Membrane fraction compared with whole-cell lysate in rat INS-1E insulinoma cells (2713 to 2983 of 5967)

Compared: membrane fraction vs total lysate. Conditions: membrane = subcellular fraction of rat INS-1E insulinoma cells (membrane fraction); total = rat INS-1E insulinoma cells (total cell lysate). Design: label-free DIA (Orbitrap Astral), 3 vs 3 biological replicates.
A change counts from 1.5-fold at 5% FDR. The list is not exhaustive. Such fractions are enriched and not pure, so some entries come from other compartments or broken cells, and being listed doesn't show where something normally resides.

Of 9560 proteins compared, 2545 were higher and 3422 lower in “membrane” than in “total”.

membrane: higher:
Bub3 (BUB3 mitotic checkpoint protein): 1.9x, 3/3 agree; Tpx2 (TPX2, microtubule nucleation factor): 1.9x, 3/3 agree; Mogs (Mannosyl-oligosaccharide glucosidase): 1.9x, 3/3 agree; Large2 (Xylosyl- and glucuronyltransferase LARGE2): 1.9x, 3/3 agree; Slc25a53 (Mcart1l protein): 1.9x, 3/3 agree; Exog (Exo/endonuclease G): 1.9x, 3/3 agree; Dennd10 (DENN domain containing 10): 1.9x, 3/3 agree; Zkscan3 (Zinc finger protein 307): 1.9x, 3/3 agree; Mrpl11 (Large ribosomal subunit protein uL11m): 1.9x, 3/3 agree; Vps41 (Vacuolar protein sorting-associated protein 41 homolog): 1.9x, 3/3 agree; Decr1 (2,4-dienoyl-CoA reductase [(3E)-enoyl-CoA-producing], mitochondrial): 1.9x, 3/3 agree; Abcc5 (ATP-binding cassette sub-family C member 5): 1.9x, 3/3 agree; Tp53i11 (Tumor protein p53-inducible protein 11): 1.9x, 3/3 agree; Abca8 (ATP binding cassette subfamily A member 8): 1.9x, 3/3 agree; Hm13 (MCTS family member 2): 1.9x, 3/3 agree; Zfyve26 (Zinc finger FYVE domain-containing protein 26): 1.9x, 3/3 agree; Tet3 (Methylcytosine dioxygenase TET): 1.9x, 3/3 agree.
Ugt1a7 (UDP-glucuronosyltransferase 1A7): 1.9x, 3/3 agree; Ankle2 (Ankyrin repeat and LEM domain-containing protein 2): 1.9x, 3/3 agree; Timm21 (Mitochondrial import inner membrane translocase subunit Tim21): 1.9x, 3/3 agree; Man2a1 (Alpha-mannosidase 2): 1.9x, 3/3 agree; Mras (Muscle RAS oncogene homolog): 1.9x, 3/3 agree; Slc35a3 (UDP-N-acetylglucosamine transporter): 1.9x, 3/3 agree; Ptprn (Receptor-type tyrosine-protein phosphatase-like N): 1.9x, 3/3 agree; Mccc2 (Methylcrotonoyl-CoA carboxylase beta chain, mitochondrial): 1.9x, 3/3 agree; Qpctl (Glutaminyl-peptide cyclotransferase-like protein): 1.9x, 3/3 agree; Map7d2 (MAP7 domain containing 2): 1.9x, 3/3 agree; Prrc2a (Proline-rich coiled-coil 2A): 1.9x, 3/3 agree; Pigl (N-acetylglucosaminyl-phosphatidylinositol de-N-acetylase): 1.9x, 3/3 agree; Osbpl8 (Oxysterol-binding protein): 1.9x, 3/3 agree; L2hgdh (L-2-hydroxyglutarate dehydrogenase, mitochondrial): 1.9x, 3/3 agree; Tmem151b (Transmembrane protein 151B): 1.9x, 3/3 agree; Ptgs1 (Prostaglandin G/H synthase 1): 1.9x, 3/3 agree; Zdhhc4 (Palmitoyltransferase ZDHHC4): 1.9x, 3/3 agree.
Tor1a (Torsin-1A): 1.9x, 3/3 agree; Acsm3 (Acyl-coenzyme A synthetase ACSM3, mitochondrial): 1.9x, 3/3 agree; Tm9sf1 (Transmembrane 9 superfamily member 1): 1.9x, 3/3 agree; Ints12 (Integrator complex subunit 12): 1.9x, 3/3 agree; P4ha1 (Prolyl 4-hydroxylase subunit alpha-1): 1.9x, 3/3 agree; Galnt1 (Polypeptide N-acetylgalactosaminyltransferase 1): 1.9x, 3/3 agree; Sys1 (Protein SYS1 homolog): 1.9x, 3/3 agree; Bltp1 (Bridge-like lipid transfer protein family member 1): 1.9x, 3/3 agree; Lipt1 (Lipoyl amidotransferase LIPT1, mitochondrial): 1.9x, 3/3 agree; Alg5 (Dolichyl-phosphate beta-glucosyltransferase): 1.9x, 3/3 agree; Zfp512b (Zinc finger protein 512B): 1.9x, 3/3 agree; Slc29a4 (Solute carrier family 29 member 4): 1.9x, 3/3 agree; Pcdha11 (Cadherin-related neuronal receptor 11): 1.9x, 3/3 agree; Tmem167a (Protein kish): 1.9x, 3/3 agree; E2f3 (E2F transcription factor 3): 1.9x, 3/3 agree; Gramd1a (Protein Aster-A): 1.9x, 3/3 agree; Tmem163 (Transmembrane protein 163): 1.9x, 3/3 agree.
Nnt (proton-translocating NAD(P)(+) transhydrogenase): 1.9x, 3/3 agree; Ing1 (Inhibitor of growth protein): 1.9x, 3/3 agree; Paxip1 (PAX-interacting protein 1): 1.9x, 3/3 agree; Zdhhc3 (Palmitoyltransferase ZDHHC3): 1.9x, 3/3 agree; Isl1 (Insulin gene enhancer protein ISL-1): 1.9x, 3/3 agree; Tor1aip2 (Torsin-1A-interacting protein 2): 1.9x, 3/3 agree; Hcn4 (Potassium/sodium hyperpolarization-activated cyclic nucleotide-gated channel 4): 1.9x, 3/3 agree; Xylt1 (Xylosyltransferase 1): 1.9x, 3/3 agree; Man2a2 (Alpha-mannosidase): 1.9x, 3/3 agree; Tm2d2 (TM2 domain-containing protein 2): 1.9x, 3/3 agree; Evc (EvC ciliary complex subunit 1): 1.9x, 3/3 agree; Slc30a8 (Proton-coupled zinc antiporter SLC30A8): 1.9x, 3/3 agree; Reep2 (Receptor expression-enhancing protein): 1.9x, 3/3 agree; Copg2 (Coatomer subunit gamma): 1.9x, 3/3 agree; Galnt3 (Polypeptide N-acetylgalactosaminyltransferase): 1.9x, 3/3 agree; Fkbp11 (peptidylprolyl isomerase): 1.9x, 3/3 agree; Med17 (Mediator of RNA polymerase II transcription subunit 17): 1.9x, 3/3 agree.
Nfic (Nuclear factor 1): 1.9x, 3/3 agree; Rab15 (Ras-related protein Rab-15): 1.9x, 3/3 agree; Cxcl12 (Stromal cell-derived factor 1): 1.9x, 3/3 agree; C1galt1c1 (C1GALT1-specific chaperone 1): 1.9x, 3/3 agree; Cpsf7 (Cleavage and polyadenylation specificity factor subunit 7): 1.9x, 3/3 agree; Sec61a1 (Protein transport protein Sec61 subunit alpha isoform 1): 1.9x, 3/3 agree; B3galt4 (Hexosyltransferase): 1.9x, 3/3 agree; Slc25a28 (Solute carrier family 25 member 28): 1.9x, 3/3 agree; Dhx16 (Pre-mRNA-splicing factor ATP-dependent RNA helicase DHX16): 1.9x, 3/3 agree; Clptm1 (CLPTM1 regulator of GABA type A receptor forward trafficking): 1.9x, 3/3 agree; Gramd1b (GRAM domain containing 1B): 1.9x, 3/3 agree; Hadh (Hydroxyacyl-coenzyme A dehydrogenase, mitochondrial): 1.9x, 3/3 agree; Disp2 (Protein dispatched homolog 2): 1.9x, 3/3 agree; C20h6orf89 (Similar to human chromosome 6 open reading frame 89): 1.9x, 3/3 agree; Kdelr2 (ER lumen protein-retaining receptor 2): 1.9x, 3/3 agree; Marchf6 (RING-type E3 ubiquitin transferase): 1.9x, 3/3 agree; Shprh (SNF2 histone linker PHD RING helicase): 1.9x, 3/3 agree.
Oxa1l (OXA1L, mitochondrial inner membrane protein): 1.9x, 3/3 agree; Foxk2 (Forkhead box K2): 1.9x, 3/3 agree; Tmem184c (Transmembrane protein 184C): 1.9x, 3/3 agree; Derl1 (Derlin): 1.9x, 3/3 agree; Kat2b (Histone acetyltransferase): 1.9x, 3/3 agree; Esco1 (Establishment of sister chromatid cohesion N-acetyltransferase 1): 1.9x, 3/3 agree; Cyp2s1 (Cytochrome P450): 1.9x, 3/3 agree; Hccs (Holocytochrome c-type synthase): 1.9x, 3/3 agree; Tfrc (Transferrin receptor protein 1): 1.9x, 3/3 agree; Eef1d (Elongation factor 1-delta): 1.9x, 3/3 agree; Rer1 (Protein RER1): 1.9x, 3/3 agree; Ctsa (Carboxypeptidase): 1.9x, 3/3 agree; Zmym6 (Zinc finger MYM-type containing 6): 1.9x, 3/3 agree; Prodh (Proline dehydrogenase): 1.9x, 3/3 agree; Tada1 (Transcriptional adapter 1): 1.9x, 3/3 agree; Tmem59l (Transmembrane protein 59-like): 1.9x, 3/3 agree; Mecr (Enoyl-[acyl-carrier-protein] reductase, mitochondrial): 1.9x, 3/3 agree.
Gba2 (Non-lysosomal glucosylceramidase): 1.9x, 3/3 agree; Bcas2 (Pre-mRNA-splicing factor SPF27): 1.9x, 3/3 agree; Mrpl3 (Large ribosomal subunit protein uL3m): 1.9x, 3/3 agree; Dpp7 (Dipeptidyl peptidase 2): 1.9x, 3/3 agree; Atl1 (Atlastin-1): 1.9x, 3/3 agree; Scarf2 (Scavenger receptor class F, member 2): 1.9x, 3/3 agree; Pet100 (PET100 cytochrome c oxidase chaperone): 1.9x, 3/3 agree; Slc30a7 (Zinc transporter 7): 1.9x, 3/3 agree; Dsel (Dermatan sulfate epimerase-like): 1.9x, 3/3 agree; Fbxo38 (F-box protein 38): 1.9x, 3/3 agree; Slc25a14 (Solute carrier family 25 member 14): 1.9x, 3/3 agree; Mrpl9 (Large ribosomal subunit protein bL9m): 1.9x, 3/3 agree; Dnajc19 (Mitochondrial import inner membrane translocase subunit TIM14): 1.9x, 3/3 agree; Brms1 (Breast cancer metastasis-suppressor 1 homolog): 1.9x, 3/3 agree; Skil (SKI-like proto-oncogene): 1.9x, 3/3 agree; Rdh14 (Retinol dehydrogenase 14): 1.9x, 3/3 agree; Sccpdh (Saccharopine dehydrogenase-like oxidoreductase): 1.9x, 3/3 agree.
Epdr1 (Mammalian ependymin-related protein 1): 1.9x, 3/3 agree; Vezt (Vezatin): 1.9x, 3/3 agree; Cd320 (CD320 antigen): 1.9x, 2/2 agree; Lipt2 (Octanoyl-[acyl-carrier-protein]:protein N-octanoyltransferase LIPT2, mitochondrial): 1.9x, 3/3 agree; Lyar (Cell growth-regulating nucleolar protein): 1.9x, 3/3 agree; Cnpy4 (Canopy FGF signaling regulator 4): 1.9x, 3/3 agree; Aig1 (Androgen-induced 1): 1.9x, 3/3 agree; Mipep (Mitochondrial intermediate peptidase): 1.9x, 3/3 agree; Ostc (Oligosaccharyltransferase complex subunit OSTC): 1.9x, 3/3 agree; Tex54 (Testis expressed 54): 1.9x, 3/3 agree; Rab9b (small monomeric GTPase): 1.9x, 3/3 agree; Morf4l2 (Mortality factor 4-like protein 2): 1.9x, 3/3 agree; Sv2c (Synaptic vesicle glycoprotein 2C): 1.9x, 3/3 agree; Edem3 (alpha-1,2-Mannosidase): 1.9x, 3/3 agree; Gnai2 (Guanine nucleotide-binding protein G(i) subunit alpha-2): 1.9x, 3/3 agree; Fmc1 (Protein FMC1 homolog): 1.9x, 3/3 agree; Pigb (Mannosyltransferase): 1.9x, 3/3 agree.

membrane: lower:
Hpgd (15-hydroxyprostaglandin dehydrogenase [NAD(+)]): 5.7x, 2/2 agree; Tatdn1 (Deoxyribonuclease TATDN1): 5.7x, 3/3 agree; Ccdc6 (Coiled-coil domain containing 6): 5.7x, 3/3 agree; Hsf1 (Heat shock transcription factor 1): 5.7x, 2/2 agree; Tmod2 (Tropomodulin-2): 5.6x, 3/3 agree; Vav3 (Vav guanine nucleotide exchange factor 3): 5.6x, 3/3 agree; Sowahc (Sosondowah ankyrin repeat domain family member C): 5.6x, 3/3 agree; Usp8 (Ubiquitin carboxyl-terminal hydrolase 8): 5.6x, 3/3 agree; Fam117a (Family with sequence similarity 117, member A): 5.6x, 2/2 agree; Spr (Sepiapterin reductase): 5.6x, 3/3 agree; Psmb4 (Proteasome subunit beta type-4): 5.6x, 3/3 agree; Mapk7 (Mitogen-activated protein kinase): 5.6x, 3/3 agree; Lrrc45 (Leucine rich repeat containing 45): 5.6x, 3/3 agree; Dctn3 (Dynactin 3-like 1): 5.6x, 3/3 agree; Dennd1b (DENN domain containing 1B): 5.6x, 3/3 agree; Ehd3 (EH domain-containing protein 3): 5.6x, 3/3 agree; Pank2 (Pantothenate kinase 2): 5.6x, 3/3 agree; Mcm7 (DNA replication licensing factor MCM7): 5.6x, 3/3 agree; Cdk5 (Cyclin-dependent kinase 5): 5.6x, 3/3 agree; Enah (Protein enabled homolog): 5.6x, 3/3 agree; Tusc2 (Tumor suppressor 2, mitochondrial calcium regulator): 5.6x, 3/3 agree; Brd1 (Bromodomain containing 1): 5.6x, 2/2 agree; Srsf4 (Serine and arginine rich splicing factor 4): 5.6x, 3/3 agree; Ntmt1 (N-terminal Xaa-Pro-Lys N-methyltransferase 1): 5.6x, 3/3 agree; Nbea (Neurobeachin): 5.5x, 3/3 agree; H1-0 (Histone H1.0): 5.5x, 3/3 agree; Nup188 (Nucleoporin NUP188): 5.5x, 3/3 agree; Psma5 (Proteasome subunit alpha type): 5.5x, 3/3 agree; Ankrd13a (Ankyrin repeat domain 13a): 5.5x, 3/3 agree; Tirap (Toll/interleukin-1 receptor domain-containing adapter protein): 5.5x, 2/2 agree.
Ppp3ca (Protein phosphatase 3 catalytic subunit alpha): 5.5x, 3/3 agree; Ift25 (Intraflagellar transport protein 25 homolog): 5.5x, 3/3 agree; Rabl6 (RAB, member RAS oncogene family-like 6): 5.5x, 3/3 agree; Gpd1l (Glycerol-3-phosphate dehydrogenase): 5.5x, 3/3 agree; Brsk2 (BR serine/threonine kinase 2): 5.5x, 3/3 agree; Nudt1 (Oxidized purine nucleoside triphosphate hydrolase): 5.5x, 3/3 agree; Stxbp2 (Syntaxin binding protein 2): 5.5x, 3/3 agree; Tsen15 (tRNA-splicing endonuclease subunit SEN15): 5.5x, 3/3 agree; Psma4 (Proteasome subunit alpha type-4): 5.4x, 3/3 agree; Shtn1 (Shootin-1): 5.4x, 3/3 agree; Cul2 (Cullin 2): 5.4x, 3/3 agree; Rpe (Ribulose-phosphate 3-epimerase): 5.4x, 3/3 agree; Syk (Tyrosine-protein kinase SYK): 5.4x, 3/3 agree; Ppfia3 (PTPRF interacting protein alpha 3): 5.4x, 3/3 agree; Katnb1 (Katanin p80 WD40 repeat-containing subunit B1): 5.4x, 3/3 agree; Dnm3 (dynamin GTPase): 5.4x, 3/3 agree; Tpd52 (Tumor protein D52): 5.4x, 3/3 agree; Psmb8 (Proteasome subunit beta type-8): 5.4x, 3/3 agree; Psma1 (Proteasome subunit alpha type-1): 5.4x, 3/3 agree; Rps6kb2 (non-specific serine/threonine protein kinase): 5.4x, 3/3 agree; Otud7b (ubiquitinyl hydrolase 1): 5.4x, 3/3 agree; Ciao2b (Cytosolic iron-sulfur assembly component 2B): 5.4x, 3/3 agree; Nsun6 (NOP2/Sun RNA methyltransferase 6): 5.4x, 3/3 agree; Nif3l1 (NIF3-like protein 1): 5.4x, 3/3 agree; Gdap1l1 (Ganglioside-induced differentiation-associated protein 1-like 1): 5.4x, 3/3 agree; Mcm3 (DNA replication licensing factor MCM3): 5.3x, 3/3 agree; Pmm2 (Phosphomannomutase): 5.3x, 3/3 agree; Bcdin3d (RNA 5'-monophosphate methyltransferase): 5.3x, 2/2 agree; Polr2m (DNA-directed RNA polymerase II subunit GRINL1A): 5.3x, 3/3 agree; Ipo7 (Importin 7): 5.3x, 3/3 agree.
Crtc2 (CREB-regulated transcription coactivator 2): 5.3x, 3/3 agree; Fgd1 (FYVE, RhoGEF and PH domain-containing protein 1): 5.3x, 2/2 agree; Cttnbp2nl (CTTNBP2 N-terminal like): 5.3x, 3/3 agree; Tax1bp1 (Tax1-binding protein 1 homolog): 5.3x, 3/3 agree; Prkci (Protein kinase C iota type): 5.3x, 3/3 agree; Samd4b (Sterile alpha motif domain containing 4B): 5.3x, 3/3 agree; Psma7 (Proteasome subunit alpha type-7): 5.3x, 3/3 agree; Cops2 (COP9 signalosome complex subunit 2): 5.3x, 3/3 agree; Myo7b (Unconventional myosin-VIIb): 5.3x, 3/3 agree; Ufc1 (Ubiquitin-fold modifier-conjugating enzyme 1): 5.3x, 3/3 agree; AABR07021573.2 (Uncharacterized protein): 5.3x, 3/3 agree; Inpp5b (Type II inositol 1,4,5-trisphosphate 5-phosphatase): 5.3x, 3/3 agree; Anp32b (Acidic leucine-rich nuclear phosphoprotein 32 family member B): 5.3x, 3/3 agree; Ccnd3 (G1/S-specific cyclin-D3): 5.3x, 2/2 agree; Tbck (TBC1 domain containing kinase): 5.3x, 3/3 agree; Ppp2r5b (Serine/threonine-protein phosphatase 2A 56 kDa regulatory subunit beta isoform): 5.3x, 3/3 agree; Mcm6 (DNA replication licensing factor MCM6): 5.2x, 3/3 agree; Traf6 (TNF receptor-associated factor 6): 5.2x, 3/3 agree; Klhl11 (Kelch-like protein 11): 5.2x, 3/3 agree; Dhx32 (Putative pre-mRNA-splicing factor ATP-dependent RNA helicase DHX32): 5.2x, 3/3 agree; Vcpip1 (Deubiquitinating protein VCPIP1): 5.2x, 3/3 agree; Tom1l1 (TOM1-like protein 1): 5.2x, 3/3 agree; Kif1a (Kinesin-like protein KIF1A): 5.2x, 3/3 agree; Emilin1 (Elastin microfibril interfacer 1): 5.2x, 2/2 agree; Nfkb2 (Nuclear factor NF-kappa-B p100 subunit): 5.2x, 2/2 agree; Septin6 (Septin): 5.2x, 3/3 agree; Dvl3 (Dishevelled segment polarity protein 3): 5.2x, 3/3 agree; Dxo (Decapping and exoribonuclease protein): 5.2x, 3/3 agree; Riok2 (Serine/threonine-protein kinase RIO2): 5.2x, 3/3 agree; Lrrc14 (Leucine-rich repeat-containing protein 14): 5.2x, 3/3 agree.
Sar1a (small monomeric GTPase): 5.2x, 3/3 agree; Alkbh8 (tRNA (carboxymethyluridine(34)-5-O)-methyltransferase): 5.2x, 3/3 agree; Psmb1 (Proteasome subunit beta type-1): 5.2x, 3/3 agree; Fhip1b (FHF complex subunit HOOK-interacting protein 1B): 5.1x, 3/3 agree; Wnk2 (non-specific serine/threonine protein kinase): 5.1x, 3/3 agree; Rel (REL proto-oncogene, NF-kB subunit): 5.1x, 2/2 agree; Sash1 (SAM and SH3 domain containing 1): 5.1x, 3/3 agree; Wdr70 (WD repeat-containing protein 70): 5.1x, 3/3 agree; Spata2L (Spermatogenesis associated 2-like): 5.1x, 2/2 agree; Pcyt1b (choline-phosphate cytidylyltransferase): 5.1x, 2/2 agree; Inpp5j (Phosphatidylinositol 4,5-bisphosphate 5-phosphatase A): 5.1x, 3/3 agree; Map3k20 (Mitogen-activated protein kinase kinase kinase 20): 5.1x, 3/3 agree; Vps37b (VPS37B subunit of ESCRT-I): 5.1x, 3/3 agree; Septin9 (Septin-9): 5.1x, 3/3 agree; Sorbs1 (Sorbin and SH3 domain containing 1): 5.1x, 3/3 agree; Rwdd1 (RWD domain-containing protein 1): 5.1x, 3/3 agree; Comt (Catechol O-methyltransferase): 5.1x, 3/3 agree; Zmiz2 (Zinc finger, MIZ-type containing 2): 5.1x, 3/3 agree; Ppil1 (Peptidyl-prolyl cis-trans isomerase): 5.1x, 3/3 agree; Mcm4 (DNA replication licensing factor MCM4): 5.1x, 3/3 agree; Abraxas2 (Abraxas 2, BRISC complex subunit): 5.1x, 3/3 agree; Fbxo3 (F-box only protein 3): 5.1x, 3/3 agree; Nxt1 (NTF2-related export protein): 5.1x, 3/3 agree; Gps1 (COP9 signalosome complex subunit 1): 5.1x, 3/3 agree; Kif13b (Kinesin family member 13B): 5.1x, 3/3 agree; Lrrc57 (Leucine-rich repeat-containing protein 57): 5.1x, 3/3 agree; Arf2 (ADP-ribosylation factor 2): 5x, 3/3 agree; Nfatc3 (Nuclear factor of activated T-cells, cytoplasmic 3): 5x, 2/2 agree; Limch1 (LIM and calponin homology domains 1): 5x, 3/3 agree; Ppp1r2 (Protein phosphatase inhibitor 2): 5x, 2/2 agree.
Etv1 (ETS variant transcription factor 1): 5x, 3/3 agree; St13 (Hsc70-interacting protein): 5x, 3/3 agree; Wdr45b (WD repeat domain phosphoinositide-interacting protein 3): 5x, 3/3 agree; Atg2a (Autophagy related 2A): 5x, 3/3 agree; Kyat1 (Kynurenine--oxoglutarate transaminase 1): 5x, 3/3 agree; Myl12b (Myosin regulatory light chain 12B): 5x, 3/3 agree; Tbc1d22b (TBC domain-containing protein): 4.9x, 3/3 agree; Prxl2b (Prostamide/prostaglandin F synthase): 4.9x, 3/3 agree; Wdfy3 (WD repeat and FYVE domain-containing protein 3): 4.9x, 3/3 agree; Q5M888 (UPF0415 protein C7orf25 homolog): 4.9x, 3/3 agree; Cdc42bpg (non-specific serine/threonine protein kinase): 4.9x, 3/3 agree; Lancl2 (LanC-like protein 2): 4.9x, 3/3 agree; Psmb6 (Proteasome subunit beta type-6): 4.9x, 3/3 agree; Fkbp1b (Peptidyl-prolyl cis-trans isomerase FKBP1B): 4.9x, 3/3 agree; Dph1 (2-(3-amino-3-carboxypropyl)histidine synthase subunit 1): 4.9x, 2/2 agree.